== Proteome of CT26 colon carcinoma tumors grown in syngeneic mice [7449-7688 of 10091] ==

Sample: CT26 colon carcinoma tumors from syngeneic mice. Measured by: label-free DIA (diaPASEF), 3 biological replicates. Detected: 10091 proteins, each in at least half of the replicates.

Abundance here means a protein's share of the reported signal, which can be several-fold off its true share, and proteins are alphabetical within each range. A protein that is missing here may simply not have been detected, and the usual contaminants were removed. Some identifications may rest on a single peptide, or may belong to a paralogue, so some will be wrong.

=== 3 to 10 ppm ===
Abca7; Abi3; Acvrl1; Ahi1; Akirin2; Alkbh7; Arhgef4; Arl10; Arl11; Arl13b; Arl4c; Arnt; Atf6; Atg13; Atl1.
Atp10a; B3galnt1; Baiap2l2; Bard1; Bbc3; Bcl9l; C2cd2; Camkmt; Casc3; Caskin2; Casp4; Ccdc77; Ccdc88c; Ccnl2; Cdc42ep4.
Cdc42se1; Cdc42se2; Cdk10; Cdk5rap2; Celsr3; Cep250; Chchd7; Ciao2a; Cmtr2; Cox11; Crybg3; Csnk1g1; Ctnnbip1; Cutc; Cyp4f3.
Cytip; Dctd; Dennd2d; Dhdds; Dop1b; Dpt; Dusp6; Dvl1; Dvl3; Efcab14; Eif4ebp1; Eola1; Ercc1; Etfrf1; Evc2.
Fam110a; Fancl; Fbxl2; Fbxo2; Fem1aa; Flt1; Foxf1; Fpr1; Frmd6; Furin; Fyn; Galm; Gchfr; Gfod2; Ggnbp2.
Gls2; Gp9; Gramd1b; Ibtk; Igf2bp3; Ikbke; Il1rn; Inhbb; Ints6l; Iqcj-Schip1/Schip1; Irak1; Irf2; Jade2; Kansl2; Klhl1.
Kmt2b; Krt20; Krt7; Kyat1; Kyat3; Ldb1; Lrp10; Lrsam1; Lsm10; Lsm11; Ltbp2; Lzts2; Madd; Magi1; Maob.
Mapk12; Masp1; Mbtd1; Mcrip2; Mfsd14b; Minar1; Mllt3; Mmp25; Mrgprf; Ms4a6c; Mvb12b; Myo10; Myo7a; Nav3; Ndel1.
Nefl; Nek6; Nfatc3; Nfatc4; Nfil3; Nlrp3; Nudt1; Oscp1; Ig heavy chain V regions TEPC 15/S107/HPCM1/HPCM2/HPCM3 (P01787); Ig heavy chain V region MOPC 141 (P01819); P2ry12; P2ry6; Paip2b; Pdcd7; Pde7a.
Pdk2; Pdlim4; Pdzrn3; Pet100; Pex11g; Phka1; Phlda1; Phykpl; Plekha3; Plpp6; Pls1; Plxdc1; Ppm1h; Pros1; Ptrh1.
Pwwp3a; Transmembrane protein C16orf54 homolog (Q8C708); Mitochondrial protein C2orf69 homolog (Q9D9H8); Qser1; Rad17; Rad51; Rap1gap; Rara; Rasal3; Rasgrp2; Rbm47; Rbmx; Rdh12; Rell1; Repin1.
Rex1bd; Rhof; Ripk2; Rnasel; Rnf139; Rnf149; Rnf181; Rnf34; Rnls; Rtp4; Runx3; Saa2; Sbf2; Scimp; Serpine2.
Sh3d19; Sh3rf3; Siva1; Slamf9; Slc15a3; Slc16a10; Slc17a5; Slc22a23; Slc36a4; Slc45a4; Slc4a10; Slc5a7; Slc7a7; Slco4a1; Smurf2.
Snx19; Sort1; Sp4; Spindoc; Spred2; Sumf2; Susd2; Tab2; Tada1; Taf11; Taf3; Tbp; Tctn1; Tfb2m; Tfdp1.
Tfeb; Tfpt; Tgs1; Ticam2; Tlcd1; Tm6sf1; Tmcc1; Tmem154; Tmem184a; Tnks2; Trim26; Trim35; Trim36; Trpv4; Tsr3.
Twsg1; Ubap1; Uqcc5; Uqcr11; Usp28; Usp36; Uvssa; Vasn; Vegfa; Vnn1; Vps13b; Wdr35; Xpa; Zcchc7; Zhx2.